SENP1 – Sentrin-specific protease 1 in Homo sapiens

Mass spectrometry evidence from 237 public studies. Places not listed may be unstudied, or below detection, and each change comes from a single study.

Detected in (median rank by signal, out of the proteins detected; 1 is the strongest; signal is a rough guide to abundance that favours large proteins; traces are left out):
- colon goblet cells: no. 400 of 6800 (1 study)
- soleus muscle: no. 430 of 5800 (1 study)
- transplanted colon organoids: no. 570 of 4700 (1 study)
- KBM-7 cells: no. 2300 of 7500 (1 study)
- CD4+ T cells: no. 2400 of 7700 (1 study)
- SK-MEL-239 cells: no. 1900 of 4700 (1 study)
- Flp-In T-REx 293 cells: no. 2600 of 8300 (1 study)
- OV231 cells: no. 2700 of 7200 (1 study)
- LM2 cells: no. 2800 of 7400 (1 study)
- NBL-S cells: no. 2100 of 3900 (1 study)
- OVCAR-8 cells: no. 2700 of 6000 (1 study)
- kidney: no. 2800 of 6400 (1 study)
- NCI-H929 cells: no. 3300 of 8500 (1 study)
- SUM159PT cells: no. 3000 of 6800 (2 studies, 2700 to 3300)
- Merkel cell carcinoma xenograft tumor (Homo sapiens with Mus musculus): no. 3800 of 11000 (1 study)
- KMS-34 cells: no. 2600 of 4700 (1 study)
- HEK293 Flp-In cells: no. 3600 of 8400 (1 study)
- Jurkat cells: no. 3500 of 8100 (4 studies, 2300 to 6000)
- PEO1 cells: no. 3100 of 6300 (1 study)
- BE(2)-C cells: no. 3400 of 7400 (1 study)
- NALM-6 cells: no. 3600 of 8100 (1 study)
- NLF cells: no. 2400 of 3600 (1 study)
- MDA-MB-231 cells: no. 3900 of 9400 (3 studies, 3200 to 5200)
- urothelial cells (Homo sapiens with BK polyomavirus): no. 3500 of 7500 (1 study)
- RC-K8 cells: no. 3600 of 7800 (1 study)
- RPMI-8226 cells: no. 3300 of 6200 (2 studies, 3000 to 3500)
- MM.1S cells: no. 3300 of 6200 (4 studies, 2700 to 4300)
- MOLT-4 cells: no. 3100 of 5600 (2 studies, 3000 to 3300)
- OV81.2 cells: no. 3600 of 7200 (1 study)
- urothelial cells: no. 3600 of 7500 (1 study)
- JJN-3 cells: no. 3900 of 8400 (1 study)
- iPSC-derived midbrain progenitor cells: no. 3500 of 6700 (1 study)
- K562 cells: no. 3800 of 7500 (10 studies, middle half 3400 to 4400)
- Ramos cells: no. 3600 of 6700 (2 studies, 2800 to 4400)
- HFFF-TERT fibroblasts (Homo sapiens with Human betaherpesvirus 5): no. 3500 of 6200 (1 study)
- cultured breast cell line: no. 3700 of 6900 (1 study)
- Flp-In 293 cells: no. 3900 of 7700 (1 study)
- MCF7 cells: no. 4000 of 8300 (3 studies, 3900 to 5300)
- THP-1 macrophages (Homo sapiens with Vaccinia virus): no. 3800 of 7200 (1 study)
- fibroblasts: no. 3900 of 7500 (2 studies, 3600 to 4100)
- D283 Med cells: no. 4400 of 9600 (1 study)
- glioma stem cells: no. 4200 of 8500 (2 studies, 3800 to 4600)
- 1321N1 cells: no. 4700 of 11000 (1 study)
- THP-1 macrophages: no. 3900 of 7100 (1 study)
- A549 cells (Homo sapiens with Human adenovirus C serotype 5): no. 3500 of 5600 (1 study)
- TIG-3 cells: no. 3800 of 6700 (1 study)
- T-ALL cells: no. 4000 of 7500 (1 study)
- memory T cells: no. 3500 of 5500 (1 study)
- LS180 cells: no. 4900 of 11000 (1 study)
- mesenchymal stem cells: no. 3900 of 6800 (1 study)
- HaCaT cells: no. 4300 of 8400 (3 studies, 4100 to 5700)
- OCI-Ly1 cells: no. 4200 of 7900 (1 study)
- fibroblasts (Homo sapiens with Murine respirovirus): no. 4100 of 7300 (1 study)
- SEM cells: no. 4300 of 8100 (1 study)
- iPSC-derived cardiomyocytes: no. 5000 of 11000 (1 study)
- HFFF-TERT fibroblasts (Homo sapiens with human cytomegalovirus): no. 3600 of 5800 (1 study)
- CD4+ CAR-T cells: no. 3500 of 5100 (1 study)
- OPM-2 cells: no. 4400 of 8100 (1 study)
- H460 cells: no. 3900 of 6500 (1 study)
- 22Rv1 cells: no. 3500 of 5100 (3 studies, 880 to 4500)
- N/TERT-1 keratinocytes: no. 4000 of 6900 (1 study)
- RKO cells: no. 4100 of 7100 (4 studies, 3700 to 4500)
- U2OS cells: no. 4300 of 7600 (7 studies, 2100 to 5500)
- U937 cells: no. 4000 of 6800 (2 studies, 3700 to 4300)
- embryonic stem cells: no. 4600 of 9000 (3 studies, 4200 to 5400)
- CD8+ CAR-T cells: no. 3900 of 6400 (1 study)
- HEK293T cells: no. 4200 of 7300 (16 studies, middle half 3800 to 4800)
- A2780 cells: no. 4200 of 7300 (1 study)
- SH-SY5Y cells: no. 4700 of 9000 (6 studies, 3000 to 5400)
- Huh7 cells (Homo sapiens with MERS coronavirus): no. 4100 of 6900 (1 study)
- iPSC-derived cardiac cells: no. 4100 of 6800 (1 study)
- lymphoma cell lines: no. 4700 of 9100 (1 study)
- renal proximal tubular epithelial cells: no. 4300 of 7500 (1 study)
- skin tumor: no. 4000 of 6500 (1 study)
- HaCaT cells (Homo sapiens with Human alphaherpesvirus 1): no. 4100 of 6600 (1 study)
- HT-1080 cells: no. 4600 of 8500 (2 studies, 4500 to 4800)
- cancer cell lines: no. 4300 of 7300 (1 study)
- MFM223 and MDA-MB-231 cells: no. 4200 of 6900 (1 study)
- renal proximal tubular epithelial cells (Homo sapiens with BK polyomavirus): no. 4400 of 7500 (1 study)
- HEK293 cells: no. 4500 of 7800 (12 studies, middle half 4300 to 4800)
- HEK293T cells (Homo sapiens with Severe acute respiratory syndrome coronavirus 2): no. 3700 of 5200 (1 study)
- induced neurons: no. 4500 of 8000 (2 studies, 2600 to 6500)
- neural stem cells: no. 4700 of 8400 (2 studies, 4600 to 4700)
- RD cells: no. 4500 of 7700 (2 studies, 3300 to 5700)
- A549 cells (Homo sapiens with Influenza A virus): no. 4800 of 8800 (2 studies, 4100 to 5500)
- pancreatic cancer cells: no. 4300 of 7000 (2 studies, 3200 to 5500)
- neural progenitor cells: no. 4500 of 7500 (2 studies, 4000 to 4900)
- testis: no. 3900 of 5700 (1 study)
- ovarian tumor: no. 4900 of 8900 (1 study)
- SW620 cells: no. 4400 of 7300 (2 studies, 4200 to 4700)
- ML-2 cells: no. 4000 of 5800 (1 study)
- SK-MEL-28 cells: no. 5500 of 11000 (1 study)
- fibroblasts (Homo sapiens with Human betaherpesvirus 5): no. 4400 of 6900 (1 study)
- KCNR cells: no. 4900 of 8700 (1 study)
- prostate cancer cells: no. 5200 of 9600 (1 study)
- HAP1 cells: no. 4600 of 7400 (6 studies, 3000 to 6400)
- SNU-C5 cells: no. 4700 of 8000 (1 study)
- THP-1 cells: no. 4500 of 7100 (1 study)
- Mast97 cells: no. 5000 of 8700 (1 study)
- OVCAR-3 cells: no. 5000 of 8700 (2 studies, 3600 to 6400)
- A-498 cells: no. 4700 of 7400 (1 study)
- KYSE-270 cells: no. 4900 of 8300 (1 study)
- KM12 cells: no. 4500 of 6700 (1 study)
- MV4-11 cells: no. 5000 of 8400 (2 studies, 4900 to 5100)
- T-REx-293 cells: no. 5200 of 8900 (1 study)
- SNU-C5 cells (Homo sapiens with Escherichia coli): no. 5200 of 9100 (1 study)
- Huh7 cells: no. 4700 of 7400 (7 studies, 1900 to 6200)
- kidney tubular epithelial cells: no. 5300 of 9200 (1 study)
- U1 cells (Homo sapiens with Human immunodeficiency virus 1): no. 4400 of 6400 (1 study)
- Huh7 cells (Homo sapiens with Severe acute respiratory syndrome coronavirus 2): no. 4800 of 7600 (1 study)
- LP-1 cells: no. 5000 of 8100 (1 study)
- K029A cells: no. 4500 of 6600 (1 study)
- SW480 cells: no. 5000 of 7900 (3 studies, 4200 to 5800)
- HUVEC: no. 5300 of 8900 (2 studies, 4900 to 5800)
- induced pluripotent stem cells: no. 5000 of 7700 (8 studies, middle half 4500 to 5400)
- TEX cells: no. 4600 of 6800 (1 study)
- MAST109 cells: no. 5300 of 8700 (1 study)
- LNCaP AI cells: no. 4600 of 6700 (1 study)
- A375 cells: no. 5100 of 8100 (3 studies, 4300 to 5300)
- KM12SM cells: no. 4600 of 6700 (1 study)
- HCT116 cells: no. 5700 of 9900 (2 studies, 5500 to 5900)
- BT-20 cells: no. 5200 of 8100 (1 study)
- VCaP cells: no. 4800 of 7100 (1 study)
- MD55A3 cells: no. 5000 of 7700 (1 study)
- MIA PaCa-2 cells: no. 5100 of 7800 (2 studies, 4600 to 5600)
- PSN1 cells: no. 5500 of 8900 (1 study)
- GAMG cells: no. 5000 of 7400 (1 study)
- colon organoids: no. 5000 of 7500 (1 study)
- DAOY cells: no. 4900 of 7000 (1 study)
- 293T cells: no. 5100 of 7600 (1 study)
- HepG2 cells: no. 5200 of 8000 (4 studies, 4700 to 5800)
- iPSC-derived macrophages: no. 5600 of 9100 (1 study)
- MDA-MB-468 cells: no. 6100 of 11000 (1 study)
- foreskin fibroblasts: no. 5600 of 9000 (1 study)
- 293T cells (Homo sapiens with Severe acute respiratory syndrome coronavirus 2): no. 5100 of 7600 (1 study)
- hESC-derived organoids: no. 5000 of 7200 (1 study)
- A549 cells: no. 5300 of 8000 (7 studies, 3700 to 6000)
- pancreatic tumor: no. 5300 of 7600 (1 study)
- ARPE-19 cells: no. 5600 of 8300 (1 study)
- PANC-1 cells: no. 5500 of 7800 (1 study)
- PC-3 cells: no. 5900 of 9000 (1 study)
- iPSC-derived neural cells: no. 5700 of 8300 (1 study)
- HT-29 cells: no. 6000 of 9100 (3 studies, 4600 to 6700)
- brain endothelial cells: no. 5900 of 8500 (1 study)
- aortic endothelial cells: no. 5900 of 8600 (1 study)
- NCI-H660 cells: no. 6200 of 9500 (1 study)
- embryoid bodies: no. 6300 of 9500 (1 study)

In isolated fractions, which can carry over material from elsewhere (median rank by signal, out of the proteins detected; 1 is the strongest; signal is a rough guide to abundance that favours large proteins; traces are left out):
- H1299 cells, nuclear inclusions: no. 570 of 3300 (1 study)
- Huh7 cells, nucleus: no. 960 of 4200 (1 study)
- HEK293 cells, chromatin: no. 1300 of 4500 (1 study)

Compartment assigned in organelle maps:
- nucleus: NCI-H1568 cells, NCI-H2009 cells, NCI-H727 cells, Flp-In 293 cells, U2OS cells, iNeurons

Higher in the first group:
- ITM2B knockdown vs control — migrasomes purified from human 786-O renal carcinoma cells — 1.8× (n=3)
- embryoid bodies vs iPSCs — embryoid bodies differentiated from human hi12 iPSCs vs human hi12 induced pluripotent stem cells — 1.6× (n=3)
- cPDS vs untreated — human HEK293T cells — 1.6× (n=5)
- narciclasine (24 h) vs DMSO — human HMC3 microglial cells — 1.8× (n=3)
- day 6 vs day 0 of neuronal differentiation — H9 human embryonic stem cells differentiating into induced neurons by NGN2 induction — 1.4× (n=2)
- day 3 of neuronal differentiation vs undifferentiated iPSCs — human KOLF2.1J iPSCs differentiated into neurons in culture — 1.6× (n=5)
- day 7 of differentiation vs day 0 iPSCs — human Ff-I01 iPSCs differentiated into hepatocyte-like cells in 2D culture — 2× (n=3)
- day 9 of differentiation vs day 0 iPSCs — human Ff-I01 iPSCs differentiated into hepatocyte-like cells in 2D culture — 1.7× (n=3)
- day 11 of differentiation vs day 0 iPSCs — human Ff-I01 iPSCs differentiated into hepatocyte-like cells in 2D culture — 1.5× (n=3)
- activation for 6 h vs unstimulated — human Jurkat T cells — 1.7× (n=3)
- large cell neuroendocrine carcinoma vs adenocarcinoma — early-stage non-small cell lung cancer tumours — 1.4× (n=10)
- 12 h after enzymatic dissociation vs undissociated monolayer — human induced pluripotent stem cell-derived retinal pigment epithelium monolayers — 1.5× (n=3)
- 48 h after enzymatic dissociation vs undissociated monolayer — human induced pluripotent stem cell-derived retinal pigment epithelium monolayers — 1.4× (n=3)
- differentiated vs undifferentiated, wild type — human SH-SY5Y neuroblastoma cells — 2.2× (n=3)
- retinoic acid in 10% FBS for 6 days vs undifferentiated — human SH-SY5Y neuroblastoma cells — 1.9× (n=3)

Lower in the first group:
- osteogenic induction for 14 days vs growth medium (day 0), mock control cells — human ASC/TERT1 adipose-derived mesenchymal stem cells carrying an empty vector — 1.7× (n=3)
- cortical organoids (IDMA medium) vs undifferentiated iPSCs — 10-week cortical organoids differentiated from human induced pluripotent stem cells vs human induced pluripotent stem cells (UCLiOO017-A-1 line) — quantified only in iPSC (n=3)
- gefitinib-resistant HCC827/GR vs parental HCC827 — human HCC827 lung adenocarcinoma cells — 1.7× (n=3)
- MG132 vs DMSO in complete medium — human HEK293T cells — 1.6× (n=4)
- day 60 vs day 5 of maturation, wild type — human iPSC-derived cardiomyocytes — 4.8× (n=3)
- day 60 vs day 5 of maturation, cTnC D65A mutant — human iPSC-derived cardiomyocytes — 11× (n=3)
- iPSC-derived endothelial cells (day 21) vs undifferentiated iPSCs — human iPSC-derived endothelial cells vs human induced pluripotent stem cells — 4.5× (n=3)
- LNCaP prostate cancer cells vs benign RWPE-1 cells, both in MEM — human LNCaP prostate cancer cells vs human RWPE-1 benign prostate epithelial cells — 1.5× (n=3)
- 10 nM R1881 vs ethanol vehicle — human LNCaP cells grown in charcoal-stripped serum medium — 1.9× (n=3)
- tamoxifen-resistant (TAMR) vs parental, both serum-starved and unstimulated — human MCF7 breast cancer cells — 1.8× (n=3)
- palbociclib (7 days) vs DMSO, in serum-containing medium — human MDA-MB-231 breast cancer cells — 1.5× (n=2)
- palbociclib (7 days) vs DMSO, serum-free medium for the last 24 h — human MDA-MB-231 breast cancer cells — 1.5× (n=3)
- wheldone (1 µM, 24 h) vs DMSO — human OV231 ovarian cancer cells — 1.9× (n=3)
- wheldone (1 µM, 24 h) vs DMSO — human OV81.2 ovarian cancer cells — 1.8× (n=3)
- RMC-7977 (168 h) vs DMSO — human PANC-1 pancreatic cancer cells — 1.6× (n=3)
- day 8 vs day 0 of neuronal induction, 2D culture — human ReNcell neural stem cells differentiated into neurons — 1.5× (n=2)
- day 18 vs day 0 of neuronal induction, 2D culture — human ReNcell neural stem cells differentiated into neurons — 1.9× (n=2)
- 10 µM TBBPS vs DMSO (4 days) — in vitro differentiated human SGBS adipocytes — quantified only in DMSO 4 days (n=4)
- 10 µM TCBPS vs DMSO (8 days) — in vitro differentiated human SGBS adipocytes — 2.3× (n=4)
- PMA-differentiated M0 macrophages vs undifferentiated THP-1 monocytes — PMA-differentiated human THP-1 macrophages vs human THP-1 cells — 1.8× (n=3)
- etoposide-resistant WERI-ETOR vs parental WERI-RB1 — human WERI-RB1 retinoblastoma cells — 2.4× (n=5)

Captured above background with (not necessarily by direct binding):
- guanidine-extracted ECM-enriched fraction vs tissue lysis buffer soluble fraction — engineered vascular tissues (fibrin-based 3D hydrogels) from primary human aortic smooth muscle cells, deglycosylated — 11× (n=7)
- SH-SZT2 pull-down (starved) vs SH-GFP pull-down — anti-Strep pull-downs from human HEK293 Flp-In T-REx cells inducibly expressing SH-tagged bait — 13× (n=6)
- wild-type GCase pull-down vs empty vector control — anti-FLAG pull-downs from human Flp-In T-REx HEK293 cells inducibly expressing V5-FLAG-tagged GCase or empty vector — 7.6× (n=2)
- E326K GCase pull-down vs empty vector control — anti-FLAG pull-downs from human Flp-In T-REx HEK293 cells inducibly expressing V5-FLAG-tagged GCase or empty vector — 7.4× (n=2)
- L444P GCase pull-down vs empty vector control — anti-FLAG pull-downs from human Flp-In T-REx HEK293 cells inducibly expressing V5-FLAG-tagged GCase or empty vector — 9.3× (n=2)
- FLAG-SCRIB pull-down vs control pull-down — anti-FLAG pull-downs from human HEK293T cells — quantified only in SCRIB bait (n=9)
- BirA*-LSD1 pull-down vs BirA*-NLS — streptavidin pull-downs from human HEK293T cells transiently expressing BirA* fusion proteins — 2.4× (n=3)
- FLAG-Nup50 (aa 1-120) pull-down vs empty vector — anti-FLAG pull-downs from human HEK293T cells — quantified only in FLAG-Nup50 1-120 (n=3)
- APEX2-lamin A fusion vs free APEX2 — streptavidin pull-downs of biotinylated proteins from live human HEK293T cells expressing APEX2 constructs — 7.5× (n=4)
- TurboID-TMEM120A vs TurboID-NES — streptavidin pull-downs from ER membrane fractions of human HEK293T cells treated with oleic acid — 4.2× (n=3)
- PPP1CB-ALK pull-down vs empty vector pull-down — affinity purifications from immortalized normal human astrocytes — quantified only in PPP1CB-ALK (n=3)
- EV RNA-tagged pull-down vs control, 5 h co-incubation — RNA-binding protein pull-downs from human Jurkat T cells co-incubated with EVs from RBE cells — quantified only in EV RNA 5 h (n=3)
- CXXC1 pull-down vs IgG control — anti-IgG, anti-CXXC1 and anti-SETD1 immunoprecipitations from human multiple myeloma cells — quantified only in CXXC1 IP (n=4)
- YFP-PML pull-down vs wild-type control pull-down, both untreated — anti-GFP nanobody pull-downs from nuclear extracts of human U2OS cells — 6.8× (n=4)
- YFP-PML pull-down vs wild-type control pull-down, both treated with 1 uM arsenic for 2 h — anti-GFP nanobody pull-downs from nuclear extracts of human U2OS cells — 11× (n=4)

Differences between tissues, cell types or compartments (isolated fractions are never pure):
- nucleus vs cytosol, resting cells — Homo sapiens CD4+ T cells — 3.7× higher (n=3)
- nuclear vs cytoplasmic fraction, mock-infected — Homo sapiens foreskin fibroblasts — quantified only in Nucleus mock (n=3)
- nuclear fraction vs cytoplasmic fraction — Homo sapiens HEK293F cells — quantified only in nucleus input (n=4)
- nucleus vs cytosol — human neural stem cells — 2.2× higher (n=4)

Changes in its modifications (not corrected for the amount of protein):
- S130 phosphorylation (Q9P0U3): vvDD-IL2 vaccinia virus infection vs mock — human PANC-1 pancreatic carcinoma cells — 1.8× higher (n=4)
- S132 phosphorylation (Q9P0U3): 30 min anti-IgM stimulation vs unstimulated, both with DMSO solvent — human BL-2 Burkitt lymphoma cells — 1.5× higher (n=2)
- S132 phosphorylation (Q9P0U3): 10% serum (10 min) vs untreated — human cardiac myocytes (HCM) in culture — 11× higher (n=4)
- S132 phosphorylation (Q9P0U3): 10% serum (10 min) vs untreated — human HaCaT cells — 8.9× higher (n=4)
- S132 phosphorylation (Q9P0U3): 10% serum (10 min) vs untreated — human ML-1 cells — 3.8× higher (n=4)
- S132 phosphorylation (Q9P0U3): DYRK1A(WT)-SFB overexpression vs parental — human RPE-1 retinal pigment epithelial cells — 1.6× lower (n=4)
- S157 phosphorylation (Q9P0U3): 30 min anti-IgM stimulation vs unstimulated, both with DMSO solvent — human BL-2 Burkitt lymphoma cells — 2× higher (n=2)
- S157 phosphorylation (Q9P0U3): activation for 15 min vs unstimulated — human Jurkat T cells — 2.3× higher (n=3)
- S157 phosphorylation (Q9P0U3): activation for 6 h vs unstimulated — human Jurkat T cells — 1.7× higher (n=3)
- S157 phosphorylation (Q9P0U3): activation for 18 h vs unstimulated — human Jurkat T cells — 1.9× higher (n=3)
- S157 phosphorylation (Q9P0U3): SCF (8 min) vs untreated — human skin-derived mast cells cultured from skin — 2.4× higher (n=3)
- S157 phosphorylation (Q9P0U3): SCF (30 min) vs untreated — human skin-derived mast cells cultured from skin — 3.3× higher (n=3)
- S157 phosphorylation (Q9P0U3): SCF (8 min) vs untreated — human skin-derived mast cells cultured from foreskin tissue — 2.4× higher (n=3)
- S157 phosphorylation (Q9P0U3): SCF (30 min) vs untreated — human skin-derived mast cells cultured from foreskin tissue — 3.3× higher (n=3)
- S163 phosphorylation (Q9P0U3): 30 min anti-IgM stimulation vs unstimulated, both with DMSO solvent — human BL-2 Burkitt lymphoma cells — 1.6× lower (n=2)
- S167 phosphorylation (Q9P0U3): 30 min anti-IgM stimulation vs unstimulated, both with DMSO solvent — human BL-2 Burkitt lymphoma cells — 1.4× higher (n=2)
- S233 phosphorylation (Q9P0U3): 30 min anti-IgM stimulation vs unstimulated, both with DMSO solvent — human BL-2 Burkitt lymphoma cells — 1.5× higher (n=2)
- S57 phosphorylation (Q9P0U3): 10% serum (10 min) vs untreated — human HaCaT cells — 5.9× higher (n=4)
- T102 phosphorylation (Q9P0U3): vvDD-IL2 vaccinia virus infection vs mock — human PANC-1 pancreatic carcinoma cells — 1.4× lower (n=4)